Title: yjgC Probable oxidoreductase YjgC, Bacillus subtilis [O34720]

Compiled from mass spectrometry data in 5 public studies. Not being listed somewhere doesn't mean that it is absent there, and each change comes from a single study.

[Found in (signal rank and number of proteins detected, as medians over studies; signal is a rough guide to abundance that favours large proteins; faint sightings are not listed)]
pellicle biofilm  #870 of 2500 (1 study)
cultured cells  #1200 of 1900 (2 studies, 1000 to 1300)

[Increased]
Bacillus subtilis strain 168 (KM0) cells grown in mineral salt medium; 75 g/L surfactin (10 min) vs untreated: 6.3× (n=3)
Bacillus subtilis PY79 wild-type cells; 3% ethanol (60 min) vs untreated: 92× (n=3)
Bacillus subtilis PY79 cells with stop codons in rsbRA and rsbS and deletion of other stressosome components; 3% ethanol (60 min) vs untreated, in rsbRA/rsbS stop-codon strain: 310× (n=3)
Bacillus subtilis cultures grown in LB medium at 37 °C; 15 min at 54 °C vs before heat shock, wild type: 4.7× (n=3)
Bacillus subtilis cultures grown in LB medium at 37 °C; 30 min at 54 °C vs before heat shock, wild type: 5.4× (n=3)
Bacillus subtilis cultures grown in LB medium at 37 °C; 60 min at 54 °C vs before heat shock, wild type: 3.8× (n=3)
Bacillus subtilis 168 cells grown in LB; transition phase vs late exponential phase, wild type: quantified only in WT transition (n=4)

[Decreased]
pellicle biofilm of Bacillus subtilis NCIB 3610; 20 h vs 8 h of biofilm growth: 60× (n=3)
pellicle biofilm of Bacillus subtilis NCIB 3610; 32 h vs 8 h of biofilm growth: 24× (n=3)